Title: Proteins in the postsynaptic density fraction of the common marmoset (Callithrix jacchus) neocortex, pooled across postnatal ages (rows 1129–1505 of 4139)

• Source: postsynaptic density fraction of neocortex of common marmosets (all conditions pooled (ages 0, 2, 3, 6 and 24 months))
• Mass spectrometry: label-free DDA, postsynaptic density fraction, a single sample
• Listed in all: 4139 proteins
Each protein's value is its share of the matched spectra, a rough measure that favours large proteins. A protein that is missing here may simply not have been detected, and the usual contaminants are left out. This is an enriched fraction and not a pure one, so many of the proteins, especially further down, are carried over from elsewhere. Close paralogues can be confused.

rank,id,protein name,amount (%)
1129,gi532519804,serine/threonine-protein kinase PAK 1 isoform 2,0.022
1130,gi296199414,syntaxin-binding protein 5 isoform X1,0.022
1131,gi1060970457,cell adhesion molecule 2 isoform X1,0.022
1132,gi1060974389,peptidyl-prolyl cis-trans isomerase NIMA-interacting 1,0.022
1133,gi296195960,rap1 GTPase-GDP dissociation stimulator 1 isoform X4,0.022
1134,gi296238032,vam6/Vps39-like protein isoform X1,0.022
1135,gi390468059,thymopoietin isoform X2,0.022
1136,gi1061019643,CTP synthase 2 isoform X1,0.022
1137,gi532289436,leucine-rich repeat-containing protein 16A isoform 1,0.022
1138,gi296202091,oligodendrocyte-myelin glycoprotein,0.022
1139,gi1061016844,eukaryotic translation initiation factor 4B isoform X1,0.022
1140,gi296202178,60S ribosomal protein L23a,0.022
1141,gi532439993,calmodulin-regulated spectrin-associated protein 1,0.022
1142,gi675639185,astrotactin-2 isoform X1,0.022
1143,gi675698064,eukaryotic translation initiation factor 3 subunit F,0.022
1144,gi296222501,microtubule-associated protein RP/EB family member 2 isoform X1,0.022
1145,gi296231418,sphingomyelin phosphodiesterase 3,0.022
1146,gi296230986,uncharacterized protein C1orf198 homolog isoform X1,0.022
1147,gi532450001,signal recognition particle 72 kDa protein isoform 1,0.022
1148,gi296227221,WASH complex subunit strumpellin isoform X1,0.022
1149,gi1061018287,phosphatidylethanolamine-binding protein 1,0.022
1150,gi296221318,rab11 family-interacting protein 2 isoform X1,0.022
1151,gi1061015589,ankyrin repeat and IBR domain-containing protein 1 isoform X3,0.022
1152,gi1060935456,FK506-binding protein 15 isoform X1,0.022
1153,gi1061014709,"arf-GAP with GTPase, ANK repeat and PH domain-containing protein 3 isoform X1",0.022
1154,gi675656015,major prion protein,0.022
1155,gi1061003489,SEC14 domain and spectrin repeat-containing protein 1 isoform X1,0.022
1156,gi296212304,ras-related protein Rap-1b,0.022
1157,gi390461864,LOW QUALITY PROTEIN: 5'-nucleotidase,0.022
1158,gi1061019699,"phospholipid hydroperoxide glutathione peroxidase, mitochondrial-like",0.022
1159,gi296199790,eukaryotic translation initiation factor 2 subunit 2 isoform X1,0.022
1160,gi675664811,"glutaminase kidney isoform, mitochondrial isoform X1",0.022
1161,gi675663222,40S ribosomal protein S17,0.022
1162,gi296225998,ruvB-like 1,0.022
1163,gi1060984925,large proline-rich protein BAG6 isoform X1,0.022
1164,gi296223890,protein phosphatase 1 regulatory subunit 21 isoform X1,0.022
1165,gi1060936746,breakpoint cluster region protein isoform X1,0.022
1166,gi296202338,"complement component 1 Q subcomponent-binding protein, mitochondrial",0.021
1167,gi532285268,calcium-activated potassium channel subunit alpha-1 isoform f,0.021
1168,gi675748623,protein phosphatase 1 regulatory subunit 12B isoform X3,0.021
1169,gi532449679,clusterin preproprotein,0.021
1170,gi532524052,eukaryotic translation initiation factor 3 subunit E,0.021
1171,gi532348959,polypyrimidine tract-binding protein 2,0.021
1172,gi325910863,nucleoside diphosphate kinase B,0.021
1173,gi532205175,charged multivesicular body protein 4b,0.021
1174,gi296201464,tubulin gamma-1 chain,0.021
1175,gi296233780,40S ribosomal protein S16,0.021
1176,gi532502471,hyaluronan and proteoglycan link protein 2 precursor,0.021
1177,gi296196349,serum albumin,0.021
1178,gi675775387,NADH dehydrogenase [ubiquinone] 1 alpha subcomplex subunit 6,0.021
1179,gi675693248,cysteine-rich protein 2,0.021
1180,gi532340687,"10 kDa heat shock protein, mitochondrial",0.021
1181,gi1060971006,60S ribosomal protein L28 isoform X1,0.021
1182,gi675661236,"ATP synthase subunit d, mitochondrial isoform X1",0.021
1183,gi296214231,protein FAM98B,0.021
1184,gi532524246,choline transporter-like protein 1,0.021
1185,gi296207854,"cytochrome b-c1 complex subunit 6, mitochondrial isoform X1",0.021
1186,gi675669098,eukaryotic translation initiation factor 3 subunit I isoform X1,0.021
1187,gi675762614,LOW QUALITY PROTEIN: alpha-soluble NSF attachment protein,0.021
1188,gi1060958677,leucine-rich repeat flightless-interacting protein 2 isoform X7,0.021
1189,gi675736033,trafficking protein particle complex subunit 9 isoform X1,0.021
1190,gi532341519,ER membrane protein complex subunit 1 isoform 1 precursor,0.021
1191,gi296189958,PC4 and SFRS1-interacting protein isoform X1,0.021
1192,gi296206845,"succinate dehydrogenase [ubiquinone] iron-sulfur subunit, mitochondrial",0.021
1193,gi675749940,saccharopine dehydrogenase-like oxidoreductase isoform X1,0.021
1194,gi532335265,twinfilin-1 isoform 1,0.021
1195,gi675648252,60S ribosomal protein L34,0.021
1196,gi532512576,40S ribosomal protein S14,0.021
1197,gi532205541,Na(+)/H(+) exchange regulatory cofactor NHE-RF2 isoform a,0.021
1198,gi675768460,heterogeneous nuclear ribonucleoprotein H2,0.021
1199,gi296196670,ubiquitin carboxyl-terminal hydrolase isozyme L1,0.021
1200,gi296205151,splicing factor 3B subunit 1 isoform X1,0.021
1201,gi532283694,dynamin-1 isoform 1,0.021
1202,gi532513584,vacuolar protein sorting-associated protein 26B,0.021
1203,gi532514382,protein-tyrosine kinase 2-beta isoform a,0.021
1204,gi675727385,NCK-interacting protein with SH3 domain isoform X1,0.021
1205,gi675756023,C2 calcium-dependent domain-containing protein 4C,0.021
1206,gi532292138,L-lactate dehydrogenase B chain,0.02
1207,gi675760722,40S ribosomal protein S24,0.02
1208,gi390478415,60S ribosomal protein L36,0.02
1209,gi1060937236,eukaryotic translation initiation factor 3 subunit D,0.02
1210,gi675743979,synaptotagmin-11 isoform X1,0.02
1211,gi675729292,calcium-dependent secretion activator 1 isoform X14,0.02
1212,gi532441467,heterogeneous nuclear ribonucleoprotein H3 isoform a,0.02
1213,gi296199262,DBH-like monooxygenase protein 1,0.02
1214,gi532440141,protein argonaute-2 isoform 1,0.02
1215,gi296195333,guanylate cyclase soluble subunit beta-1 isoform X1,0.02
1216,gi296235090,MAP7 domain-containing protein 2 isoform X7,0.02
1217,gi1060973528,basigin isoform X1,0.02
1218,gi675757265,proline-rich protein 36,0.02
1219,gi296224489,protein disulfide-isomerase A6,0.02
1220,gi675658525,60S ribosomal protein L27 isoform X1,0.02
1221,gi1061014635,dipeptidyl aminopeptidase-like protein 6,0.02
1222,gi532512160,E3 ubiquitin-protein ligase TRIM9 isoform 2,0.02
1223,gi675641404,cdc42 effector protein 1,0.02
1224,gi1060984783,LOW QUALITY PROTEIN: tubulin beta chain,0.02
1225,gi296210875,serine-threonine kinase receptor-associated protein,0.02
1226,gi532451331,striatin-4 isoform 2,0.02
1227,gi675643343,"histidine--tRNA ligase, cytoplasmic",0.02
1228,gi1060952534,striatin isoform X1,0.02
1229,gi532439051,nucleolar protein 56,0.02
1230,gi675716223,aquaporin-4 isoform X1,0.02
1231,gi675656793,14-3-3 protein beta/alpha,0.02
1232,gi1060958138,ras-related protein M-Ras isoform X1,0.02
1233,gi675637772,plasminogen receptor (KT),0.02
1234,gi532327639,26S protease regulatory subunit 6A,0.02
1235,gi675649807,60S ribosomal protein L9 isoform X1,0.02
1236,gi675711488,structural maintenance of chromosomes protein 3,0.02
1237,gi675704469,E3 ubiquitin-protein ligase CHIP isoform X1,0.02
1238,gi390470959,LOW QUALITY PROTEIN: ribonuclease inhibitor,0.02
1239,gi532342271,protein phosphatase 1 regulatory subunit 29 precursor,0.02
1240,gi1060973506,dystrophia myotonica WD repeat-containing protein,0.02
1241,gi296218252,reticulon-4 receptor-like 2,0.02
1242,gi675723479,serine/threonine-protein phosphatase PP1-beta catalytic subunit isoform X1,0.02
1243,gi675645109,calcium/calmodulin-dependent protein kinase type IV isoform X1,0.02
1244,gi1061015263,V-type proton ATPase subunit F,0.02
1245,gi532348439,scaffold attachment factor B1 isoform 1,0.02
1246,gi296195012,coiled-coil domain-containing protein 127,0.02
1247,gi1061010775,MARCKS-related protein,0.02
1248,gi675746848,microsomal glutathione S-transferase 3,0.02
1249,gi1060963768,LOW QUALITY PROTEIN: cAMP-dependent protein kinase type I-beta regulatory subunit,0.02
1250,gi1060994791,"protein SCO1 homolog, mitochondrial",0.02
1251,gi296193209,casein kinase I isoform X3,0.019
1252,gi296196581,OCIA domain-containing protein 2 isoform X1,0.019
1253,gi1061000566,60S ribosomal protein L21,0.019
1254,gi675646418,ankycorbin isoform X1,0.019
1255,gi675651861,LOW QUALITY PROTEIN: spliceosome RNA helicase DDX39B,0.019
1256,gi675668051,serine/threonine-protein kinase mTOR,0.019
1257,gi532347781,glutamine--tRNA ligase isoform a,0.019
1258,gi675666958,protein FAM171A1,0.019
1259,gi675671840,"membrane-associated guanylate kinase, WW and PDZ domain-containing protein 3 isoform X3",0.019
1260,gi1060935017,talin-1 isoform X1,0.019
1261,gi532515400,"[3-methyl-2-oxobutanoate dehydrogenase [lipoamide]] kinase, mitochondrial isoform a precursor",0.019
1262,gi675636912,GTP-binding protein Di-Ras2,0.019
1263,gi675665950,long-chain-fatty-acid--CoA ligase 3 isoform X2,0.019
1264,gi675638471,Golgi-associated plant pathogenesis-related protein 1,0.019
1265,gi296211116,protein arginine N-methyltransferase 8 isoform X1,0.019
1266,gi532508360,uncharacterized protein KIAA0528,0.019
1267,gi390461198,"LOW QUALITY PROTEIN: succinate-semialdehyde dehydrogenase, mitochondrial",0.019
1268,gi1060987816,60S ribosomal protein L31,0.019
1269,gi296216074,glutamate receptor 4 isoform X2,0.019
1270,gi675668615,60S ribosomal protein L11,0.019
1271,gi390460370,serine/threonine-protein kinase DCLK2 isoform X1,0.019
1272,gi296234437,leucine-rich repeat-containing protein 4B,0.019
1273,gi675665051,NADH dehydrogenase [ubiquinone] 1 beta subcomplex subunit 3,0.019
1274,gi532292166,general transcription factor II-I isoform 1,0.019
1275,gi296232897,dynamin-2 isoform X4,0.019
1276,gi675754200,roundabout homolog 2 isoform X4,0.019
1277,gi1060996156,LOW QUALITY PROTEIN: 26S protease regulatory subunit 8,0.019
1278,gi532441353,"methionine--tRNA ligase, cytoplasmic",0.019
1279,gi532210711,ATP-citrate synthase isoform 1,0.019
1280,gi532509605,cadherin-10 preproprotein,0.019
1281,gi532339727,membrane-associated phosphatidylinositol transfer protein 2,0.019
1282,gi296199781,dynein light chain roadblock-type 1 isoform X2,0.019
1283,gi296224117,protein FAM98A,0.019
1284,gi675675271,caldesmon isoform X1,0.019
1285,gi296221389,LOW QUALITY PROTEIN: serine protease HTRA1,0.019
1286,gi1060994185,cytospin-B isoform X1,0.019
1287,gi1061017467,nucleosome assembly protein 1-like 1 isoform X1,0.019
1288,gi296227028,LOW QUALITY PROTEIN: kinesin-like protein KIFC2,0.019
1289,gi1061020263,MICOS complex subunit MIC27 isoform X1,0.019
1290,gi675757724,eukaryotic translation initiation factor 3 subunit G,0.019
1291,gi675710003,exocyst complex component 6 isoform X4,0.019
1292,gi296223362,"pentatricopeptide repeat domain-containing protein 3, mitochondrial isoform X1",0.019
1293,gi296212726,endoplasmin,0.019
1294,gi1061009858,60S ribosomal protein L22 isoform X1,0.019
1295,gi532292208,kinesin-like protein KIF21A isoform 1,0.019
1296,gi296227322,eukaryotic translation initiation factor 3 subunit H,0.019
1297,gi1060933958,"isoleucine--tRNA ligase, cytoplasmic isoform X2",0.019
1298,gi675636519,LOW QUALITY PROTEIN: protocadherin-9,0.019
1299,gi296231685,heat shock factor-binding protein 1,0.019
1300,gi296219774,"acyl carrier protein, mitochondrial",0.019
1301,gi532520288,"asparagine--tRNA ligase, cytoplasmic",0.019
1302,gi296206553,leucine-rich repeat-containing protein 47 isoform X1,0.019
1303,gi296212908,actin-related protein 2/3 complex subunit 3,0.019
1304,gi296200793,mRNA export factor,0.019
1305,gi296211766,"LOW QUALITY PROTEIN: keratin, type II cytoskeletal 1",0.019
1306,gi1060972117,peptidyl-prolyl cis-trans isomerase FKBP8 isoform X1,0.019
1307,gi296226560,ras-related protein Rab-2A isoform X1,0.019
1308,gi296229729,calcyclin-binding protein isoform X3,0.019
1309,gi675638299,LOW QUALITY PROTEIN: dnaJ homolog subfamily B member 5,0.019
1310,gi1061017810,SCY1-like protein 2 isoform X1,0.019
1311,gi532513610,glucose-fructose oxidoreductase domain-containing protein 1 isoform 1 precursor,0.018
1312,gi532439147,vacuolar protein sorting-associated protein 53 homolog isoform 1,0.018
1313,gi675773755,paraplegin isoform X1,0.018
1314,gi390458316,"ribosome-recycling factor, mitochondrial",0.018
1315,gi1061014603,dnaJ homolog subfamily B member 6 isoform X1,0.018
1316,gi532524722,"methylcrotonoyl-CoA carboxylase beta chain, mitochondrial",0.018
1317,gi390462402,leucine zipper putative tumor suppressor 3 isoform X1,0.018
1318,gi296203233,signal recognition particle subunit SRP68 isoform X1,0.018
1319,gi1060952394,sodium/calcium exchanger 1 isoform X5,0.018
1320,gi1060964122,uncharacterized protein RPL26L1 isoform X1,0.018
1321,gi1061018940,ubiquitin-like modifier-activating enzyme 1,0.018
1322,gi296193195,actin-binding LIM protein 3 isoform X1,0.018
1323,gi675752861,lysine--tRNA ligase isoform X2,0.018
1324,gi532213313,G-protein coupled receptor-associated sorting protein 1,0.018
1325,gi296201313,vesicle-associated membrane protein 2 isoform X2,0.018
1326,gi390476597,isocitrate dehydrogenase,0.018
1327,gi532437503,EH domain-containing protein 2,0.018
1328,gi296226791,phosphoprotein associated with glycosphingolipid-enriched microdomains 1,0.018
1329,gi532438491,serine/threonine-protein phosphatase 2B catalytic subunit beta isoform isoform a,0.018
1330,gi1060937442,NADH-cytochrome b5 reductase 3 isoform X1,0.018
1331,gi1060957363,LOW QUALITY PROTEIN: oxidation resistance protein 1,0.018
1332,gi675730786,coatomer subunit gamma-1,0.018
1333,gi675751282,nuclear pore complex protein Nup93,0.018
1334,gi532520286,serine/arginine-rich splicing factor 3,0.018
1335,gi675755692,"ATP-dependent 6-phosphofructokinase, liver type isoform X1",0.018
1336,gi1060951757,"serine protease HTRA2, mitochondrial",0.018
1337,gi1061017498,neuron navigator 3 isoform X1,0.018
1338,gi1060973537,"LOW QUALITY PROTEIN: DNA-directed RNA polymerase, mitochondrial",0.018
1339,gi1061015198,adenylate cyclase type 1,0.018
1340,gi296212258,inner nuclear membrane protein Man1,0.018
1341,gi675750819,"lon protease homolog 2, peroxisomal isoform X1",0.018
1342,gi296215716,26S protease regulatory subunit 4,0.018
1343,gi675665961,glia-derived nexin,0.018
1344,gi1060995665,RUN domain-containing protein 3A,0.018
1345,gi301170778,NADH dehydrogenase subunit 5 (mitochondrion),0.018
1346,gi296222651,"LOW QUALITY PROTEIN: 3-ketoacyl-CoA thiolase, mitochondrial",0.018
1347,gi532441299,tumor suppressor p53-binding protein 1 isoform 1,0.018
1348,gi675698965,tumor susceptibility gene 101 protein,0.018
1349,gi675639761,far upstream element-binding protein 3 isoform X1,0.018
1350,gi532206679,ADP-ribosylation factor GTPase-activating protein 2 isoform 1,0.018
1351,gi296192806,heterogeneous nuclear ribonucleoprotein A0,0.018
1352,gi675648577,G protein-regulated inducer of neurite outgrowth 3,0.018
1353,gi675715317,protein spire homolog 1 isoform X4,0.018
1354,gi675741689,60S ribosomal protein L35a,0.018
1355,gi167427222,ribosomal protein S25 (predicted),0.018
1356,gi675643603,janus kinase and microtubule-interacting protein 2 isoform X1,0.018
1357,gi1061018566,transmembrane protein 132B,0.017
1358,gi1060956564,"2,4-dienoyl-CoA reductase, mitochondrial",0.017
1359,gi675742168,dnaJ homolog subfamily A member 4,0.017
1360,gi1060962307,LOW QUALITY PROTEIN: transportin-1,0.017
1361,gi1061011520,epidermal growth factor receptor substrate 15 isoform X1,0.017
1362,gi296220628,phytanoyl-CoA hydroxylase-interacting protein-like,0.017
1363,gi1060988630,bcl-2-associated transcription factor 1 isoform X1,0.017
1364,gi296206720,F-box only protein 2,0.017
1365,gi675695521,LOW QUALITY PROTEIN: protein turtle homolog B,0.017
1366,gi532339911,RNA-binding protein EWS isoform 1,0.017
1367,gi1060945879,MKL/myocardin-like protein 2 isoform X1,0.017
1368,gi1060953597,"methylcrotonoyl-CoA carboxylase subunit alpha, mitochondrial",0.017
1369,gi532501705,hypoxanthine-guanine phosphoribosyltransferase,0.017
1370,gi532502534,calpain-5,0.017
1371,gi675661670,"39S ribosomal protein L12, mitochondrial",0.017
1372,gi675761697,glycogen synthase kinase-3 alpha,0.017
1373,gi1060941629,hypoxia up-regulated protein 1 isoform X1,0.017
1374,gi532522770,"neuroligin-4, X-linked",0.017
1375,gi675742333,vacuolar protein sorting-associated protein 45 isoform X1,0.017
1376,gi390470768,vacuolar protein sorting-associated protein 51 homolog isoform X2,0.017
1377,gi675739344,"28S ribosomal protein S22, mitochondrial isoform X1",0.017
1378,gi296238204,eukaryotic translation initiation factor 1,0.017
1379,gi359338981,phosphoglycerate mutase 1,0.017
1380,gi532523678,"type I inositol 1,4,5-trisphosphate 5-phosphatase",0.017
1381,gi675639623,endophilin-B2 isoform X1,0.017
1382,gi1060939556,MAM domain-containing glycosylphosphatidylinositol anchor protein 2 isoform X1,0.017
1383,gi390457484,LOW QUALITY PROTEIN: serine/threonine-protein kinase 24,0.017
1384,gi532206145,proline-rich transmembrane protein 2 isoform 2,0.017
1385,gi532508492,actin-related protein 2/3 complex subunit 4 isoform a,0.017
1386,gi1060956932,elongation factor 1-delta,0.017
1387,gi296221831,leucine zipper putative tumor suppressor 1,0.017
1388,gi1060988498,syntaxin-7 isoform X1,0.017
1389,gi675677581,myeloid leukemia factor 2,0.017
1390,gi675639559,long-chain fatty acid transport protein 4,0.017
1391,gi532451145,amyloid beta A4 protein isoform a precursor,0.017
1392,gi532523116,succinyl-CoA ligase,0.017
1393,gi675645551,ras-specific guanine nucleotide-releasing factor 2,0.017
1394,gi1061012643,guanine nucleotide-binding protein G(k) subunit alpha,0.017
1395,gi296189334,60S ribosomal protein L30-like,0.017
1396,gi296193612,cytoplasmic polyadenylation element-binding protein 4 isoform X1,0.017
1397,gi675681670,protein lin-7 homolog A,0.017
1398,gi296198257,leucine-rich repeat-containing protein 73,0.017
1399,gi675672275,ras-related protein Ral-A,0.017
1400,gi296221714,serine/threonine-protein phosphatase 2A 55 kDa regulatory subunit B alpha isoform isoform X1,0.017
1401,gi1060953907,"D-beta-hydroxybutyrate dehydrogenase, mitochondrial isoform X2",0.017
1402,gi390460081,zinc finger RNA-binding protein,0.017
1403,gi532290996,alpha-1-syntrophin,0.017
1404,gi532285854,kazrin isoform E,0.017
1405,gi532519282,serine/threonine-protein phosphatase PP1-beta catalytic subunit isoform 1,0.017
1406,gi1060942206,LOW QUALITY PROTEIN: synaptotagmin-like protein 2,0.017
1407,gi296206410,kinesin-1 heavy chain,0.017
1408,gi532276720,adenylate kinase isoenzyme 1,0.016
1409,gi1060995659,LOW QUALITY PROTEIN: nucleolar transcription factor 1,0.016
1410,gi532291968,double-stranded RNA-binding protein Staufen homolog 2 isoform a,0.016
1411,gi675651921,protein ABHD16A isoform X1,0.016
1412,gi1060990386,SH3 domain-binding glutamic acid-rich-like protein 2 isoform X3,0.016
1413,gi296215516,YLP motif-containing protein 1 isoform X1,0.016
1414,gi1060972003,mitochondrial import inner membrane translocase subunit TIM50 isoform X1,0.016
1415,gi296208831,"ATP synthase F(0) complex subunit B1, mitochondrial",0.016
1416,gi1060982468,protocadherin-7 isoform X1,0.016
1417,gi675745084,mitochondrial import receptor subunit TOM40B,0.016
1418,gi1060977006,ankyrin repeat domain-containing protein 24,0.016
1419,gi1060994952,nuclear distribution protein nudE-like 1 isoform X2,0.016
1420,gi1060949768,paraneoplastic antigen Ma2,0.016
1421,gi675661613,neuronal pentraxin-1,0.016
1422,gi532276214,metabotropic glutamate receptor 2 isoform a precursor,0.016
1423,gi296224802,dnaJ homolog subfamily B member 11,0.016
1424,gi1060978080,teneurin-3 isoform X1,0.016
1425,gi296217495,60S ribosomal protein L27a,0.016
1426,gi390476220,eukaryotic translation initiation factor 2A isoform X1,0.016
1427,gi675742731,phosphatidylinositol 4-phosphate 5-kinase type-1 alpha isoform X1,0.016
1428,gi296216730,contactin-5,0.016
1429,gi1060949979,pericentriolar material 1 protein,0.016
1430,gi1060963664,la-related protein 1 isoform X1,0.016
1431,gi532513274,hamartin isoform 3,0.016
1432,gi296226162,NADH dehydrogenase [ubiquinone] 1 beta subcomplex subunit 4,0.016
1433,gi296199369,vacuolar protein sorting-associated protein VTA1 homolog,0.016
1434,gi675682424,ankyrin repeat and sterile alpha motif domain-containing protein 1B isoform X17,0.016
1435,gi675700807,mitochondrial import inner membrane translocase subunit Tim10,0.016
1436,gi532346157,"pyruvate dehydrogenase kinase, isozyme 2 isoform 1 precursor",0.016
1437,gi675664213,ermin,0.016
1438,gi296231541,splicing factor 3B subunit 3,0.016
1439,gi296206448,cyclin-Y isoform X1,0.016
1440,gi532452383,U1 small nuclear ribonucleoprotein 70 kDa,0.016
1441,gi390468612,eukaryotic translation initiation factor 3 subunit J isoform X1,0.016
1442,gi675741314,60S ribosomal protein L14 isoform X2,0.016
1443,gi675655525,RNA-binding protein Raly isoform X2,0.016
1444,gi675664965,SPATS2-like protein isoform X3,0.016
1445,gi532205695,THO complex subunit 4,0.016
1446,gi296223628,poly(rC)-binding protein 1,0.016
1447,gi296217633,proteasome subunit alpha type-1 isoform X1,0.016
1448,gi390470681,4F2 cell-surface antigen heavy chain,0.016
1449,gi296221519,"enoyl-CoA hydratase, mitochondrial",0.016
1450,gi675644673,kinesin-like protein KIF3A isoform X1,0.016
1451,gi675730564,mitochondrial intermembrane space import and assembly protein 40,0.016
1452,gi675673163,calcium-binding mitochondrial carrier protein Aralar2 isoform X1,0.016
1453,gi532452637,26S proteasome non-ATPase regulatory subunit 3,0.016
1454,gi675673041,thrombospondin type-1 domain-containing protein 7A isoform X1,0.016
1455,gi390471016,F-box/LRR-repeat protein 16,0.016
1456,gi390463103,LOW QUALITY PROTEIN: band 3 anion transport protein,0.016
1457,gi1060950538,band 4.1-like protein 3 isoform X10,0.016
1458,gi532516532,catenin alpha-1,0.016
1459,gi675699788,apoptosis inhibitor 5 isoform X2,0.016
1460,gi675746676,mitochondrial pyruvate carrier 2,0.016
1461,gi1060976997,LOW QUALITY PROTEIN: rho GTPase-activating protein 33,0.016
1462,gi532521246,protein kinase C epsilon type,0.016
1463,gi390461818,cell cycle control protein 50A,0.016
1464,gi296197592,guanine nucleotide-binding protein-like 1 isoform X1,0.016
1465,gi1060968984,trafficking protein particle complex subunit 10 isoform X1,0.016
1466,gi675652664,serine/threonine-protein phosphatase 2A 56 kDa regulatory subunit delta isoform,0.016
1467,gi532503061,leucine-rich repeat transmembrane neuronal protein 1 precursor,0.016
1468,gi390473415,mitotic checkpoint protein BUB3 isoform X1,0.016
1469,gi296228179,ras-related protein Rab-5A,0.016
1470,gi296214716,RNA-binding protein Nova-1 isoform X1,0.016
1471,gi675775854,synaptosomal-associated protein 23 isoform X1,0.016
1472,gi296207211,syntaxin-12,0.016
1473,gi296206357,ATP-dependent zinc metalloprotease YME1L1,0.016
1474,gi1060933739,importin subunit alpha-4,0.016
1475,gi1060932765,coronin-2A,0.016
1476,gi390474560,heterogeneous nuclear ribonucleoprotein L-like isoform X1,0.016
1477,gi296192722,"arginine--tRNA ligase, cytoplasmic",0.016
1478,gi296225150,mitochondrial carnitine/acylcarnitine carrier protein,0.016
1479,gi1060985640,copine-5,0.015
1480,gi1060951723,leucine-rich repeat transmembrane neuronal protein 4 isoform X1,0.015
1481,gi296231929,coxsackievirus and adenovirus receptor isoform X1,0.015
1482,gi296207272,serine/arginine-rich splicing factor 4,0.015
1483,gi675640399,tubulin alpha-8 chain,0.015
1484,gi532448887,protein EFR3 homolog A,0.015
1485,gi390465661,histone-binding protein RBBP4 isoform X1,0.015
1486,gi675765958,MICOS complex subunit MIC26,0.015
1487,gi296202391,"28S ribosomal protein S23, mitochondrial isoform X1",0.015
1488,gi1061013514,protein cordon-bleu isoform X2,0.015
1489,gi1060999820,regulatory-associated protein of mTOR,0.015
1490,gi296232843,noelin-2 isoform X1,0.015
1491,gi1060939078,protein NDRG2 isoform X2,0.015
1492,gi390465990,"39S ribosomal protein L37, mitochondrial isoform X1",0.015
1493,gi1060971350,igLON family member 5,0.015
1494,gi296213563,acidic leucine-rich nuclear phosphoprotein 32 family member A,0.015
1495,gi1060962634,neuronal tyrosine-phosphorylated phosphoinositide-3-kinase adapter 1 isoform X1,0.015
1496,gi1061011007,polyadenylate-binding protein 4 isoform X1,0.015
1497,gi532510419,disks large homolog 5,0.015
1498,gi390462779,40S ribosomal protein S21,0.015
1499,gi296215663,leucine-rich repeat transmembrane protein FLRT2,0.015
1500,gi675639549,LOW QUALITY PROTEIN: golgin subfamily A member 2,0.015
1501,gi1060952322,prolyl endopeptidase-like isoform X1,0.015
1502,gi1061020300,synaptophysin,0.015
1503,gi675654979,sorting nexin-9,0.015
1504,gi532208303,ras-related protein Rab-11B,0.015
1505,gi1060966467,"cAMP-specific 3',5'-cyclic phosphodiesterase 4D isoform X1",0.015